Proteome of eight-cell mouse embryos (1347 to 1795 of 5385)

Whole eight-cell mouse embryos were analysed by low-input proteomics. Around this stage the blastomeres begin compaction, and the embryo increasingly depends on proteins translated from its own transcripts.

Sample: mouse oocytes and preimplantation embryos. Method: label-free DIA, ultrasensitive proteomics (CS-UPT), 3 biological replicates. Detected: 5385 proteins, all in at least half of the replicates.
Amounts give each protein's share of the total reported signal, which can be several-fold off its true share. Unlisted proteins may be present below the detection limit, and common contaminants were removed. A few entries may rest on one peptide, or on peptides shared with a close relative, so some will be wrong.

Pfas Phosphoribosylformylglycinamidine synthase | 110 ppm
Nucb1 Nucleobindin-1 | 110 ppm
Ybx1 Y-box-binding protein 1 | 110 ppm
Parp12 Protein mono-ADP-ribosyltransferase PARP12 | 110 ppm
Dtymk Thymidylate kinase | 110 ppm
Fermt2 Fermitin family homolog 2 | 110 ppm
Acaa1a 3-ketoacyl-CoA thiolase A, peroxisomal | 110 ppm
Shcbp1 SHC SH2 domain-binding protein 1 | 110 ppm
Lman2 Vesicular integral-membrane protein VIP36 | 110 ppm
Hist2h2aa1 Histone H2A type 2-A | 110 ppm
Pip4k2c Phosphatidylinositol 5-phosphate 4-kinase type-2 gamma | 100 ppm
Lsm12 Protein LSM12 | 100 ppm
Slc25a35 Solute carrier family 25 member 35 | 100 ppm
Fam98a Protein FAM98A | 100 ppm
Htra2 Serine protease HTRA2, mitochondrial | 100 ppm
Rrp9 U3 small nucleolar RNA-interacting protein 2 | 100 ppm
Ptpa Serine/threonine-protein phosphatase 2A activator | 100 ppm
Dop1b Protein DOP1B | 100 ppm
Tsnax Translin-associated protein X | 100 ppm
Lsm4 U6 snRNA-associated Sm-like protein LSm4 | 100 ppm
Ciao2b Cytosolic iron-sulfur assembly component 2B | 100 ppm
Emc8 ER membrane protein complex subunit 8 | 100 ppm
Bclaf1 Bcl-2-associated transcription factor 1 | 100 ppm
Csnk2a2 Casein kinase II subunit alpha' | 100 ppm
Nomo1 BOS complex subunit NOMO1 | 100 ppm
Nampt Nicotinamide phosphoribosyltransferase | 100 ppm
Csnk1a1 Casein kinase I isoform alpha | 100 ppm
Psmd7 26S proteasome non-ATPase regulatory subunit 7 | 100 ppm
Grpel1 GrpE protein homolog 1, mitochondrial | 100 ppm
Q3UE31 Uncharacterized protein KIAA0930 homolog | 100 ppm
Sec13 Protein SEC13 homolog | 100 ppm
Ccar1 Cell division cycle and apoptosis regulator protein 1 | 100 ppm
Abr Active breakpoint cluster region-related protein | 100 ppm
Coro7 Coronin-7 | 100 ppm
Mlf2 Myeloid leukemia factor 2 | 100 ppm
Gnb4 Guanine nucleotide-binding protein subunit beta-4 | 100 ppm
Mapk8 Mitogen-activated protein kinase 8 | 100 ppm
Meak7 MTOR-associated protein MEAK7 | 100 ppm
Smarca4 SWI/SNF-related matrix-associated actin-dependent regulator of chromatin subfamily A member 4 | 100 ppm
Uap1l1 UDP-N-acetylhexosamine pyrophosphorylase-like protein 1 | 100 ppm
Xrcc5 X-ray repair cross-complementing protein 5 | 100 ppm
Gja1 Gap junction alpha-1 protein | 100 ppm
Ckm Creatine kinase M-type | 100 ppm
Mark2 Serine/threonine-protein kinase MARK2 | 100 ppm
Rps27a Ubiquitin-ribosomal protein eS31 fusion protein | 100 ppm
Wipi2 WD repeat domain phosphoinositide-interacting protein 2 | 100 ppm
Spast Spastin | 100 ppm
Suz12 Polycomb protein Suz12 | 100 ppm
Ndufa9 NADH dehydrogenase [ubiquinone] 1 alpha subcomplex subunit 9, mitochondrial | 100 ppm
Cab39 Calcium-binding protein 39 | 100 ppm
Sh3gl1 Endophilin-A2 | 100 ppm
Ndufa12 NADH dehydrogenase [ubiquinone] 1 alpha subcomplex subunit 12 | 100 ppm
Stx12 Syntaxin-12 | 100 ppm
Ndufb11 NADH dehydrogenase [ubiquinone] 1 beta subcomplex subunit 11, mitochondrial | 100 ppm
Ctsa Lysosomal protective protein | 100 ppm
Lrrc57 Leucine-rich repeat-containing protein 57 | 100 ppm
Tbc1d17 TBC1 domain family member 17 | 100 ppm
Rida 2-iminobutanoate/2-iminopropanoate deaminase | 100 ppm
Ppp2r2d Serine/threonine-protein phosphatase 2A 55 kDa regulatory subunit B delta isoform | 100 ppm
Pex6 Peroxisomal ATPase PEX6 | 100 ppm
Thnsl1 Threonine synthase-like 1 | 100 ppm
Ssh3 Protein phosphatase Slingshot homolog 3 | 100 ppm
Dnajb1 DnaJ homolog subfamily B member 1 | 100 ppm
Sf3a1 Splicing factor 3A subunit 1 | 100 ppm
Ppp5c Serine/threonine-protein phosphatase 5 | 100 ppm
Nup107 Nuclear pore complex protein Nup107 | 100 ppm
Ktn1 Kinectin | 100 ppm
Dtx2 Probable E3 ubiquitin-protein ligase DTX2 | 100 ppm
Itsn2 Intersectin-2 | 100 ppm
Ociad1 OCIA domain-containing protein 1 | 99 ppm
Slc35b2 Adenosine 3'-phospho 5'-phosphosulfate transporter 1 | 99 ppm
Rdh10 Retinol dehydrogenase 10 | 99 ppm
Anln Anillin | 99 ppm
Dcun1d5 DCN1-like protein 5 | 99 ppm
Ufd1 Ubiquitin recognition factor in ER-associated degradation protein 1 | 99 ppm
Mtr Methionine synthase | 99 ppm
Trappc1 Trafficking protein particle complex subunit 1 | 99 ppm
Cyth2 Cytohesin-2 | 99 ppm
Nt5c2 Cytosolic purine 5'-nucleotidase | 99 ppm
Uap1 UDP-N-acetylhexosamine pyrophosphorylase | 99 ppm
Eefsec Selenocysteine-specific elongation factor | 99 ppm
Hmgcs1 Hydroxymethylglutaryl-CoA synthase, cytoplasmic | 99 ppm
Mea1 Male-enhanced antigen 1 | 98 ppm
Srsf5 Serine/arginine-rich splicing factor 5 | 98 ppm
Snrpa1 U2 small nuclear ribonucleoprotein A' | 98 ppm
Ndufb6 NADH dehydrogenase [ubiquinone] 1 beta subcomplex subunit 6 | 98 ppm
Il10rb Interleukin-10 receptor subunit beta | 98 ppm
Hcfc1 Host cell factor 1 | 98 ppm
Mapk9 Mitogen-activated protein kinase 9 | 98 ppm
Polr2b DNA-directed RNA polymerase II subunit RPB2 | 98 ppm
Wdr37 WD repeat-containing protein 37 | 98 ppm
Snrpa U1 small nuclear ribonucleoprotein A | 98 ppm
Ide Insulin-degrading enzyme | 98 ppm
Capza2 F-actin-capping protein subunit alpha-2 | 98 ppm
Gcn1 Stalled ribosome sensor GCN1 | 98 ppm
Acot9 Acyl-coenzyme A thioesterase 9, mitochondrial | 97 ppm
Gng12 Guanine nucleotide-binding protein G(I)/G(S)/G(O) subunit gamma-12 | 97 ppm
Rplp1 Large ribosomal subunit protein P1 | 97 ppm
Ctps2 CTP synthase 2 | 97 ppm
Hmgb3 High mobility group protein B3 | 97 ppm
Psme3 Proteasome activator complex subunit 3 | 97 ppm
Rab9a Ras-related protein Rab-9A | 97 ppm
Pigs GPI-anchor transamidase component PIGS | 97 ppm
Rubcn Run domain Beclin-1-interacting and cysteine-rich domain-containing protein | 97 ppm
Aacs Acetoacetyl-CoA synthetase | 97 ppm
Acad9 Complex I assembly factor ACAD9, mitochondrial | 97 ppm
Dcaf11 DDB1- and CUL4-associated factor 11 | 97 ppm
Rpl32 Large ribosomal subunit protein eL32 | 96 ppm
Ap2s1 AP-2 complex subunit sigma | 96 ppm
Ppp2r5c Serine/threonine-protein phosphatase 2A 56 kDa regulatory subunit gamma isoform | 96 ppm
Cenpe Centromere-associated protein E | 96 ppm
Ttc4 Tetratricopeptide repeat protein 4 | 96 ppm
Prkcd Protein kinase C delta type | 96 ppm
Gabarapl2 Gamma-aminobutyric acid receptor-associated protein-like 2 | 96 ppm
Naa10 N-alpha-acetyltransferase 10 | 96 ppm
Nufip2 FMR1-interacting protein NUFIP2 | 95 ppm
Aimp1 Aminoacyl tRNA synthase complex-interacting multifunctional protein 1 | 95 ppm
Snrnp70 U1 small nuclear ribonucleoprotein 70 kDa | 95 ppm
Chchd6 MICOS complex subunit Mic25 | 95 ppm
Ubl7 Ubiquitin-like protein 7 | 95 ppm
Cutc Copper homeostasis protein cutC homolog | 95 ppm
Ppme1 Protein phosphatase methylesterase 1 | 95 ppm
Ppif Peptidyl-prolyl cis-trans isomerase F, mitochondrial | 94 ppm
Tmpo Lamina-associated polypeptide 2, isoforms beta/delta/epsilon/gamma | 94 ppm
Ptpn2 Tyrosine-protein phosphatase non-receptor type 2 | 94 ppm
L2hgdh L-2-hydroxyglutarate dehydrogenase, mitochondrial | 94 ppm
Sec22a Vesicle-trafficking protein SEC22a | 94 ppm
Entpd1 Ectonucleoside triphosphate diphosphohydrolase 1 | 94 ppm
Ap3s1 AP-3 complex subunit sigma-1 | 94 ppm
Pqbp1 Polyglutamine-binding protein 1 | 94 ppm
Ahcyl2 Putative adenosylhomocysteinase 3 | 94 ppm
Dnajc19 Mitochondrial import inner membrane translocase subunit TIM14 | 94 ppm
Acsl4 Long-chain-fatty-acid--CoA ligase 4 | 94 ppm
Kpna4 Importin subunit alpha-3 | 94 ppm
Rab4b Ras-related protein Rab-4B | 94 ppm
Uqcc2 Ubiquinol-cytochrome c reductase complex assembly factor 2 | 94 ppm
Matr3 Matrin-3 | 94 ppm
Crkl Crk-like protein | 93 ppm
Caprin1 Caprin-1 | 93 ppm
Cd55 Complement decay-accelerating factor, GPI-anchored | 93 ppm
Ddx42 ATP-dependent RNA helicase DDX42 | 93 ppm
Hmg20a High mobility group protein 20A | 93 ppm
Acbd3 Golgi resident protein GCP60 | 93 ppm
Trappc5 Trafficking protein particle complex subunit 5 | 93 ppm
Wdr77 Methylosome protein WDR77 | 93 ppm
Isca1 Iron-sulfur cluster assembly 1 homolog, mitochondrial | 93 ppm
Spns1 Protein spinster homolog 1 | 93 ppm
Dcp1a mRNA-decapping enzyme 1A | 93 ppm
H1.8 Histone H1.8 | 93 ppm
Gna11 Guanine nucleotide-binding protein subunit alpha-11 | 93 ppm
Srp19 Signal recognition particle 19 kDa protein | 93 ppm
Mmab Corrinoid adenosyltransferase MMAB | 93 ppm
Hspa1b/Hspa1a Heat shock 70 kDa protein 1B | 92 ppm
Rab33b Ras-related protein Rab-33B | 92 ppm
Atp2c1 Calcium-transporting ATPase type 2C member 1 | 92 ppm
Pfkm ATP-dependent 6-phosphofructokinase, muscle type | 92 ppm
Pter N-acetyltaurine hydrolase | 92 ppm
U2af2 Splicing factor U2AF 65 kDa subunit | 92 ppm
Armc1 Armadillo repeat-containing protein 1 | 92 ppm
Gsta2 Glutathione S-transferase A2 | 92 ppm
Asf1b Histone chaperone ASF1B | 92 ppm
Aspm Abnormal spindle-like microcephaly-associated protein homolog | 92 ppm
Gpr161 G-protein coupled receptor 161 | 92 ppm
Scamp3 Secretory carrier-associated membrane protein 3 | 92 ppm
Cap1 Adenylyl cyclase-associated protein 1 | 91 ppm
Ube2d2 Ubiquitin-conjugating enzyme E2 D2 | 91 ppm
Calb1 Calbindin | 91 ppm
Wdr26 WD repeat-containing protein 26 | 91 ppm
Uchl5 Ubiquitin carboxyl-terminal hydrolase isozyme L5 | 91 ppm
Zw10 Centromere/kinetochore protein zw10 homolog | 91 ppm
Dync1i2 Cytoplasmic dynein 1 intermediate chain 2 | 91 ppm
Clic4 Chloride intracellular channel protein 4 | 91 ppm
Vars1 Valine--tRNA ligase | 91 ppm
Dnajc11 DnaJ homolog subfamily C member 11 | 91 ppm
Gale UDP-glucose 4-epimerase | 91 ppm
Wasl Actin nucleation-promoting factor WASL | 91 ppm
Mtco1 Cytochrome c oxidase subunit 1 | 91 ppm
Syngr3 Synaptogyrin-3 | 91 ppm
Sh3glb2 Endophilin-B2 | 91 ppm
Mgst3 Glutathione S-transferase 3, mitochondrial | 91 ppm
Snrpb/Snrpn Small nuclear ribonucleoprotein-associated protein B | 91 ppm
Ddx27 Probable ATP-dependent RNA helicase DDX27 | 90 ppm
Ufc1 Ubiquitin-fold modifier-conjugating enzyme 1 | 90 ppm
Me1 NADP-dependent malic enzyme | 90 ppm
Pgrmc1 Membrane-associated progesterone receptor component 1 | 90 ppm
Fasn Fatty acid synthase | 90 ppm
Upf2 Regulator of nonsense transcripts 2 | 90 ppm
Rps27 Small ribosomal subunit protein eS27 | 90 ppm
Rpa3 Replication protein A 14 kDa subunit | 90 ppm
Tacc2 Transforming acidic coiled-coil-containing protein 2 | 90 ppm
Nae1 NEDD8-activating enzyme E1 regulatory subunit | 90 ppm
Iars2 Isoleucine--tRNA ligase, mitochondrial | 90 ppm
Acp6 Lysophosphatidic acid phosphatase type 6 | 89 ppm
Nup43 Nucleoporin Nup43 | 89 ppm
Znf296 Zinc finger protein 296 | 89 ppm
Lrpap1 Alpha-2-macroglobulin receptor-associated protein | 89 ppm
Sar1a Small COPII coat GTPase SAR1A | 89 ppm
Smndc1 Survival of motor neuron-related-splicing factor 30 | 89 ppm
Thumpd1 THUMP domain-containing protein 1 | 89 ppm
Ndufb4 NADH dehydrogenase [ubiquinone] 1 beta subcomplex subunit 4 | 89 ppm
Abi1 Abl interactor 1 | 89 ppm
Chordc1 Cysteine and histidine-rich domain-containing protein 1 | 89 ppm
Mier3 Mesoderm induction early response protein 3 | 89 ppm
Ehd3 EH domain-containing protein 3 | 88 ppm
Ythdc1 YTH domain-containing protein 1 | 88 ppm
Acox2 Peroxisomal acyl-coenzyme A oxidase 2 | 88 ppm
Flna Filamin-A | 88 ppm
Akt3 RAC-gamma serine/threonine-protein kinase | 88 ppm
Nmral1 NmrA-like family domain-containing protein 1 | 88 ppm
Usp10 Ubiquitin carboxyl-terminal hydrolase 10 | 88 ppm
Usp19 Ubiquitin carboxyl-terminal hydrolase 19 | 88 ppm
Prpsap2 Phosphoribosyl pyrophosphate synthase-associated protein 2 | 88 ppm
Inpp5f Phosphatidylinositide phosphatase SAC2 | 88 ppm
Rps28 Small ribosomal subunit protein eS28 | 88 ppm
Vti1b Vesicle transport through interaction with t-SNAREs homolog 1B | 88 ppm
Acat2 Acetyl-CoA acetyltransferase, cytosolic | 88 ppm
Rock1 Rho-associated protein kinase 1 | 88 ppm
Wwc2 Protein WWC2 | 87 ppm
Smarcc1 SWI/SNF complex subunit SMARCC1 | 87 ppm
Fbp1 Fructose-1,6-bisphosphatase 1 | 87 ppm
Vcpip1 Deubiquitinating protein VCPIP1 | 87 ppm
Eif2ak4 eIF-2-alpha kinase GCN2 | 87 ppm
Srrt Serrate RNA effector molecule homolog | 87 ppm
Ppan Suppressor of SWI4 1 homolog | 87 ppm
Snx18 Sorting nexin-18 | 87 ppm
Arfip1 Arfaptin-1 | 87 ppm
Flii Protein flightless-1 homolog | 87 ppm
Gss Glutathione synthetase | 87 ppm
Ndufa10 NADH dehydrogenase [ubiquinone] 1 alpha subcomplex subunit 10, mitochondrial | 86 ppm
Nat10 RNA cytidine acetyltransferase | 86 ppm
Trip13 Pachytene checkpoint protein 2 homolog | 86 ppm
Pi4k2a Phosphatidylinositol 4-kinase type 2-alpha | 86 ppm
Clns1a Methylosome subunit pICln | 86 ppm
Yars2 Tyrosine--tRNA ligase, mitochondrial | 86 ppm
Mat1a S-adenosylmethionine synthase isoform type-1 | 86 ppm
Pttg1ip Pituitary tumor-transforming gene 1 protein-interacting protein | 86 ppm
Ube2l3 Ubiquitin-conjugating enzyme E2 L3 | 86 ppm
Kif14 Kinesin-like protein KIF14 | 86 ppm
Brix1 Ribosome biogenesis protein BRX1 homolog | 86 ppm
Cth Cystathionine gamma-lyase | 86 ppm
Aldh5a1 Succinate-semialdehyde dehydrogenase, mitochondrial | 86 ppm
Sytl4 Synaptotagmin-like protein 4 | 86 ppm
Kif2a Kinesin-like protein KIF2A | 86 ppm
Cd2bp2 CD2 antigen cytoplasmic tail-binding protein 2 | 86 ppm
Tm9sf4 Transmembrane 9 superfamily member 4 | 86 ppm
Dctn3 Dynactin subunit 3 | 86 ppm
Ptgfrn Prostaglandin F2 receptor negative regulator | 85 ppm
Ube2e3/Ube2e2 Ubiquitin-conjugating enzyme E2 E3 | 85 ppm
Pcyt1a Choline-phosphate cytidylyltransferase A | 85 ppm
Prpf6 Pre-mRNA-processing factor 6 | 85 ppm
Ap1g1 AP-1 complex subunit gamma-1 | 85 ppm
Wbp2 WW domain-binding protein 2 | 85 ppm
Yrdc Threonylcarbamoyl-AMP synthase | 85 ppm
Tfb1m Dimethyladenosine transferase 1, mitochondrial | 85 ppm
Ugdh UDP-glucose 6-dehydrogenase | 85 ppm
Vil1 Villin-1 | 85 ppm
Stt3b Dolichyl-diphosphooligosaccharide--protein glycosyltransferase subunit STT3B | 85 ppm
Psmc3 26S proteasome regulatory subunit 6A | 85 ppm
Gnb2 Guanine nucleotide-binding protein G(I)/G(S)/G(T) subunit beta-2 | 85 ppm
Dnajb4 DnaJ homolog subfamily B member 4 | 85 ppm
Cobll1 Cordon-bleu protein-like 1 | 84 ppm
Vps33b Vacuolar protein sorting-associated protein 33B | 84 ppm
Smarce1 SWI/SNF-related matrix-associated actin-dependent regulator of chromatin subfamily E member 1 | 84 ppm
Fbp2 Fructose-1,6-bisphosphatase isozyme 2 | 84 ppm
Llgl2 LLGL scribble cell polarity complex component 2 | 84 ppm
Kif1a Kinesin-like protein KIF1A | 84 ppm
Tmem135 Transmembrane protein 135 | 84 ppm
Sf3a3 Splicing factor 3A subunit 3 | 84 ppm
Bcap31 B-cell receptor-associated protein 31 | 84 ppm
Cdipt CDP-diacylglycerol--inositol 3-phosphatidyltransferase | 84 ppm
Itgav Integrin alpha-V | 84 ppm
Cog1 Conserved oligomeric Golgi complex subunit 1 | 83 ppm
Pex11b Peroxisomal membrane protein 11B | 83 ppm
Spart Spartin | 83 ppm
Kiaa2013 Uncharacterized protein KIAA2013 | 83 ppm
Tmem11 Transmembrane protein 11, mitochondrial | 83 ppm
Prkaca cAMP-dependent protein kinase catalytic subunit alpha | 83 ppm
Naa16 N-alpha-acetyltransferase 16, NatA auxiliary subunit | 83 ppm
Pnn Pinin | 83 ppm
Slc44a2 Choline transporter-like protein 2 | 83 ppm
Ndufa7 NADH dehydrogenase [ubiquinone] 1 alpha subcomplex subunit 7 | 83 ppm
Nudt9 ADP-ribose pyrophosphatase, mitochondrial | 83 ppm
Rnf220 E3 ubiquitin-protein ligase Rnf220 | 83 ppm
Pak2 Serine/threonine-protein kinase PAK 2 | 83 ppm
Alad Delta-aminolevulinic acid dehydratase | 83 ppm
Ubl5 Ubiquitin-like protein 5 | 82 ppm
Bspry B box and SPRY domain-containing protein | 82 ppm
Stambp STAM-binding protein | 82 ppm
Sord Sorbitol dehydrogenase | 82 ppm
Blmh Bleomycin hydrolase | 82 ppm
Akirin2 Akirin-2 | 81 ppm
Slc7a6os Probable RNA polymerase II nuclear localization protein SLC7A6OS | 81 ppm
Gak Cyclin-G-associated kinase | 81 ppm
Atg7 Ubiquitin-like modifier-activating enzyme ATG7 | 81 ppm
Lsm14b Protein LSM14 homolog B | 81 ppm
Ube3a Ubiquitin-protein ligase E3A | 81 ppm
Galnt2 Polypeptide N-acetylgalactosaminyltransferase 2 | 81 ppm
Arglu1 Arginine and glutamate-rich protein 1 | 81 ppm
Pts 6-pyruvoyl tetrahydrobiopterin synthase | 81 ppm
Ptpn23 Tyrosine-protein phosphatase non-receptor type 23 | 81 ppm
Tm7sf3 Transmembrane 7 superfamily member 3 | 81 ppm
Kifc1 Kinesin-like protein KIFC1 | 81 ppm
Ptgis Prostacyclin synthase | 81 ppm
Ppp1r10 Serine/threonine-protein phosphatase 1 regulatory subunit 10 | 81 ppm
Ube2h Ubiquitin-conjugating enzyme E2 H | 81 ppm
Cdc73 Parafibromin | 81 ppm
Cbr4 3-oxoacyl-[acyl-carrier-protein] reductase | 81 ppm
Txn Thioredoxin | 81 ppm
Akap1 A-kinase anchor protein 1, mitochondrial | 81 ppm
Wtap Pre-mRNA-splicing regulator WTAP | 81 ppm
Rac3 Ras-related C3 botulinum toxin substrate 3 | 80 ppm
Agps Alkyldihydroxyacetonephosphate synthase, peroxisomal | 80 ppm
Ndufb3 NADH dehydrogenase [ubiquinone] 1 beta subcomplex subunit 3 | 80 ppm
Yme1l1 ATP-dependent zinc metalloprotease YME1L1 | 80 ppm
Ptrh2 Peptidyl-tRNA hydrolase 2, mitochondrial | 80 ppm
Akr1b8 Aldose reductase-related protein 2 | 80 ppm
Gorasp2 Golgi reassembly-stacking protein 2 | 80 ppm
Crip2 Cysteine-rich protein 2 | 80 ppm
Dnajc21 DnaJ homolog subfamily C member 21 | 80 ppm
Ranbp2 E3 SUMO-protein ligase RanBP2 | 80 ppm
Tbcc Tubulin-specific chaperone C | 80 ppm
Psme4 Proteasome activator complex subunit 4 | 80 ppm
Thg1l Probable tRNA(His) guanylyltransferase | 80 ppm
Mospd1 Motile sperm domain-containing protein 1 | 80 ppm
Reps1 RalBP1-associated Eps domain-containing protein 1 | 80 ppm
Igf2bp3 Insulin-like growth factor 2 mRNA-binding protein 3 | 80 ppm
Cep55 Centrosomal protein of 55 kDa | 80 ppm
Cdc42bpb Serine/threonine-protein kinase MRCK beta | 80 ppm
Eef1e1 Eukaryotic translation elongation factor 1 epsilon-1 | 80 ppm
Rasa2 Ras GTPase-activating protein 2 | 80 ppm
Abhd10 Palmitoyl-protein thioesterase ABHD10, mitochondrial | 79 ppm
Nedd8 Ubiquitin-like protein NEDD8 | 79 ppm
Sdad1 Protein SDA1 homolog | 79 ppm
Prc1 Protein regulator of cytokinesis 1 | 79 ppm
Twf1 Twinfilin-1 | 79 ppm
Tmem126a Transmembrane protein 126A | 79 ppm
Glrx5 Glutaredoxin-related protein 5, mitochondrial | 79 ppm
Klf17 Krueppel-like factor 17 | 79 ppm
Sec16a Protein transport protein Sec16A | 79 ppm
Hip1r Huntingtin-interacting protein 1-related protein | 79 ppm
Cnn2 Calponin-2 | 79 ppm
Wdr18 WD repeat-containing protein 18 | 79 ppm
Trappc13 Trafficking protein particle complex subunit 13 | 79 ppm
Parp4 Protein mono-ADP-ribosyltransferase PARP4 | 79 ppm
Gtse1 G2 and S phase-expressed protein 1 | 79 ppm
Gspt1 Eukaryotic peptide chain release factor GTP-binding subunit ERF3A | 79 ppm
Q91V76 Ester hydrolase C11orf54 homolog | 79 ppm
Reep5 Receptor expression-enhancing protein 5 | 79 ppm
Slc30a9 Proton-coupled zinc antiporter SLC30A9, mitochondrial | 79 ppm
Stk38l Serine/threonine-protein kinase 38-like | 78 ppm
H2az1/H2az2 Histone H2A.Z | 78 ppm
Aurka Aurora kinase A | 78 ppm
Mgat4a Alpha-1,3-mannosyl-glycoprotein 4-beta-N-acetylglucosaminyltransferase A | 78 ppm
Spag1 Sperm-associated antigen 1 | 78 ppm
Ap1s1 AP-1 complex subunit sigma-1A | 78 ppm
Baz2a Bromodomain adjacent to zinc finger domain protein 2A | 78 ppm
Ndufa2 NADH dehydrogenase [ubiquinone] 1 alpha subcomplex subunit 2 | 78 ppm
Akap8 A-kinase anchor protein 8 | 78 ppm
Usp46 Ubiquitin carboxyl-terminal hydrolase 46 | 78 ppm
Wasf2 Actin-binding protein WASF2 | 77 ppm
Ubqln1 Ubiquilin-1 | 77 ppm
Lztfl1 Leucine zipper transcription factor-like protein 1 | 77 ppm
Cc2d1a Coiled-coil and C2 domain-containing protein 1A | 77 ppm
Ufl1 E3 UFM1-protein ligase 1 | 77 ppm
Cnot10 CCR4-NOT transcription complex subunit 10 | 77 ppm
Ttc39a Tetratricopeptide repeat protein 39A | 77 ppm
Cacfd1 Calcium channel flower homolog | 77 ppm
Rbm27 RNA-binding protein 27 | 77 ppm
Htra1 Serine protease HTRA1 | 77 ppm
Hnrnpa0 Heterogeneous nuclear ribonucleoprotein A0 | 77 ppm
Cstf2 Cleavage stimulation factor subunit 2 | 77 ppm
Mgp Matrix Gla protein | 77 ppm
Dnpep Aspartyl aminopeptidase | 77 ppm
Nopchap1 NOP protein chaperone 1 | 76 ppm
Tcerg1 Transcription elongation regulator 1 | 76 ppm
Trim43c Tripartite motif-containing protein 43C | 76 ppm
Rbm12 RNA-binding protein 12 | 76 ppm
Vps29 Vacuolar protein sorting-associated protein 29 | 76 ppm
Tprn Taperin | 76 ppm
Pnpo Pyridoxine-5'-phosphate oxidase | 76 ppm
Tmsb10 Thymosin beta-10 | 76 ppm
Celf1 CUGBP Elav-like family member 1 | 76 ppm
Naa30 N-alpha-acetyltransferase 30 | 76 ppm
Vps45 Vacuolar protein sorting-associated protein 45 | 76 ppm
Blvra Biliverdin reductase A | 76 ppm
Tsr1 Pre-rRNA-processing protein TSR1 homolog | 75 ppm
Sptan1 Spectrin alpha chain, non-erythrocytic 1 | 75 ppm
Lyz1 Lysozyme C-1 | 75 ppm
Fdxr NADPH:adrenodoxin oxidoreductase, mitochondrial | 75 ppm
Lhfpl2 LHFPL tetraspan subfamily member 2 protein | 75 ppm
Ndufs3 NADH dehydrogenase [ubiquinone] iron-sulfur protein 3, mitochondrial | 75 ppm
Ptpn6 Tyrosine-protein phosphatase non-receptor type 6 | 75 ppm
Ipo9 Importin-9 | 75 ppm
Usp48 Ubiquitin carboxyl-terminal hydrolase 48 | 75 ppm
Mrto4 mRNA turnover protein 4 homolog | 75 ppm
Ctsl Procathepsin L | 75 ppm
Tbl3 Transducin beta-like protein 3 | 75 ppm
Atp6v1g1 V-type proton ATPase subunit G 1 | 75 ppm
Scamp4 Secretory carrier-associated membrane protein 4 | 75 ppm
Abcb7 Iron-sulfur clusters transporter ABCB7, mitochondrial | 75 ppm
Phf5a PHD finger-like domain-containing protein 5A | 74 ppm
Niban1 Protein Niban 1 | 74 ppm
Pbdc1 Protein PBDC1 | 74 ppm
Rbm25 RNA-binding protein 25 | 74 ppm
Sephs2 Selenide, water dikinase 2 | 74 ppm
Gsto1 Glutathione S-transferase omega-1 | 74 ppm
Rbm8a RNA-binding protein 8A | 74 ppm
Rfc4 Replication factor C subunit 4 | 74 ppm
Ndufb2 NADH dehydrogenase [ubiquinone] 1 beta subcomplex subunit 2, mitochondrial | 74 ppm
Cnot11 CCR4-NOT transcription complex subunit 11 | 74 ppm
Trip12 E3 ubiquitin-protein ligase TRIP12 | 73 ppm
Sf1 Splicing factor 1 | 73 ppm
Parp1 Poly [ADP-ribose] polymerase 1 | 73 ppm
Igsf8 Immunoglobulin superfamily member 8 | 73 ppm
Gpcpd1 Glycerophosphocholine phosphodiesterase GPCPD1 | 73 ppm
Rab12 Ras-related protein Rab-12 | 73 ppm
Add2 Beta-adducin | 73 ppm
Pkp1 Plakophilin-1 | 73 ppm
Apip Methylthioribulose-1-phosphate dehydratase | 73 ppm
Ddx54 ATP-dependent RNA helicase DDX54 | 73 ppm
Hdgfl2 Hepatoma-derived growth factor-related protein 2 | 73 ppm
Lsm2 U6 snRNA-associated Sm-like protein LSm2 | 73 ppm
Atp6v1f V-type proton ATPase subunit F | 73 ppm
Fam114a2 Protein FAM114A2 | 73 ppm
Itga6 Integrin alpha-6 | 73 ppm
Nr2c1 Nuclear receptor subfamily 2 group C member 1 | 73 ppm
Guca1a Guanylyl cyclase-activating protein 1 | 73 ppm
Cope Coatomer subunit epsilon | 73 ppm
Bhmt Betaine--homocysteine S-methyltransferase 1 | 73 ppm
Nme2 Nucleoside diphosphate kinase B | 73 ppm
Slc12a2 Solute carrier family 12 member 2 | 73 ppm
Afg3l1 Mitochondrial inner membrane m-AAA protease component AFG3L1 | 73 ppm
Psmc5 26S proteasome regulatory subunit 8 | 73 ppm
Necap1 Adaptin ear-binding coat-associated protein 1 | 72 ppm
Dhx15 ATP-dependent RNA helicase DHX15 | 72 ppm
Cog5 Conserved oligomeric Golgi complex subunit 5 | 72 ppm
Timm50 Mitochondrial import inner membrane translocase subunit TIM50 | 72 ppm
Cers6 Ceramide synthase 6 | 72 ppm
Ppp2cb Serine/threonine-protein phosphatase 2A catalytic subunit beta isoform | 72 ppm
Hectd1 E3 ubiquitin-protein ligase HECTD1 | 72 ppm
Hdhd5 Haloacid dehalogenase-like hydrolase domain-containing 5 | 72 ppm
Uck2 Uridine-cytidine kinase 2 | 72 ppm
Eef1akmt1 EEF1A lysine methyltransferase 1 | 72 ppm
RtcA RNA 3'-terminal phosphate cyclase | 72 ppm
Pex5 Peroxisomal targeting signal 1 receptor | 72 ppm
Zbtb8os Protein archease | 72 ppm
Nbr1 Next to BRCA1 gene 1 protein | 72 ppm
Rab22a Ras-related protein Rab-22A | 72 ppm
Gapvd1 GTPase-activating protein and VPS9 domain-containing protein 1 | 72 ppm